A0A5F5PTR6 – Ig-like domain-containing protein in Equus caballus

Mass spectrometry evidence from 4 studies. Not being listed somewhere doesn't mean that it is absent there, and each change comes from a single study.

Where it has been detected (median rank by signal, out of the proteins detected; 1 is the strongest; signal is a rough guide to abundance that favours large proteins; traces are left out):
common digital extensor tendon [rank 1400 of 3800 (1 study)]
right atrium [rank 1500 of 3000 (1 study)]
superficial digital flexor tendon [rank 1900 of 4600 (1 study)]
left atrium [rank 1600 of 3100 (1 study)]
articular cartilage [rank 1800 of 3000 (1 study)]
deep digital flexor tendon [rank 2300 of 3900 (1 study)]

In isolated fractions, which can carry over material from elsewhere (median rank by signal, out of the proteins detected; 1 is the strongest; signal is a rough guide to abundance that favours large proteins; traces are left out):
blood plasma, depleted of abundant proteins [rank 130 of 930 (1 study)]